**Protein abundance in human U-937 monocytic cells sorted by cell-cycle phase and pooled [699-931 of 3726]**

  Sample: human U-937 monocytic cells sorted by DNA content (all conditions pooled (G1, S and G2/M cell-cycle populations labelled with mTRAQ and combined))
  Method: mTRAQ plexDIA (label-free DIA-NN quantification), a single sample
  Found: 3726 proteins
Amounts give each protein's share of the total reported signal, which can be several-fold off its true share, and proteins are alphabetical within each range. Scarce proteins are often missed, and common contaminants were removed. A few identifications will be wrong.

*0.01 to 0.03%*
  ABRACL
  ACADVL
  ACIN1
  ACOT7
  ACSL4
  ACTR1B/ACTR1A
  ADSS2
  AIFM1
  AIMP1
  AKR1A1
  ALDH9A1
  APEH
  APRT
  ARCN1
  ARL6IP1
  ARPC1B
  ARPC2
  ARPC3
  ARPC4
  ASS1
  ATP1A1
  ATP5F1D
  ATP5IF1
  ATP5PO
  ATP6V1B2
  BLVRB
  BROX
  BTF3
  CACYBP
  CARS1
  CCAR1
  CDK11B
  CENPF
  CLEC2B
  CNBP
  COA7
  COLGALT1
  COMMD7
  COTL1
  COX4I1
  CSK
  CTPS1
  CUTA
  CWC15
  CYRIB
  DCTN2
  DCTPP1
  DDOST
  DDX1
  DDX10
  DDX39A
  DDX39B
  DEK
  DHX38
  DIAPH2
  DNAH5
  DNAJA2
  DNAJC2
  DNASE2
  DNMT1
  DSTN
  DYNC1H1
  DYNLL1
  ECHS1
  EIF2AK2
  EIF3B
  EIF3F
  EIF3L
  EIF3M
  EIF4A3
  EIF4G1
  EIF4H
  EIF5
  ELOB
  ENY2
  FAM50A
  FAM98B
  FARSA
  FARSB
  FDPS
  FEN1
  FKBP1A
  FKBP2
  FKBP4
  FKBP5
  FLNB
  G6PD
  GATD3
  GBE1
  GET3
  GGCT
  GLRX3
  GLS
  GLUD1
  GLUL
  GORASP2
  GRPEL1
  GRWD1
  GSPT1
  GSR
  GSTK1
  H3C1/H3-4/H3C15
  HARS1
  HLA-A
  HMGN1
  HNRNPH2
  HNRNPUL2
  HP1BP3
  HPCAL1
  HYPK
  IFI16
  IGF2R
  KCNAB2
  KHSRP
  LAMTOR1
  LMNB2
  LONP1
  LRCH3
  LRPPRC
  LRRC47
  MAN2B1
  MARCKSL1
  MAT2B
  MTDH
  MTPN
  NAXE
  NDUFA5
  NDUFAB1
  NDUFB6
  NOSIP
  NPM3
  NQO1
  NSF
  NSFL1C
  NSUN2
  NUCB2
  NUCKS1
  NUP133
  NUSAP1
  OGDH
  OPTN
  OTUB1
  PAFAH1B2
  PAK2
  PCLAF
  PFDN6
  PIR
  PITHD1
  POLR2C
  POLR3E
  PPFIA2
  PPIF
  PPIL3
  PPP2CA
  PRAM1
  PSMA3
  PSMC4
  PSMC6
  PSMD4
  PSMD7
  PSMD8
  PSME3
  PSMG2
  PYM1
  QTRT1
  RAB11B
  RAB35
  RAB5A
  RAC2
  RAD23B
  RANBP2
  RARS1
  RBM25
  RNASE2
  RPL35A
  RPL36
  RPN2
  RPS15A
  RPS26
  RSL1D1
  RTCB
  RUNX1
  RUVBL2
  SAFB
  SAFB2
  SAMHD1
  SEC24C
  SF3B1
  SF3B2
  SLC25A6
  SLIRP
  SNRPD1
  SNU13
  SNX1
  SNX12
  SPN
  SPTBN1
  SQSTM1
  SRSF3
  SRSF5
  SSRP1
  STRAP
  SWAP70
  TARDBP
  TARS1
  TBC1D22A
  TECR
  THUMPD1
  TIMM44
  TMED10
  TOMM22
  TOMM34
  TOMM40
  TOMM70
  TOP2A
  TPX2
  TXNDC5
  TXNDC9
  TXNRD1
  UBA2
  UBE2T
  UCHL3
  UGP2
  UNC45A
  UQCRC2
  UQCRFS1
  USP14
  USP8
  VASP
  VDAC3
  XPO1
  YWHAH
  ZNF281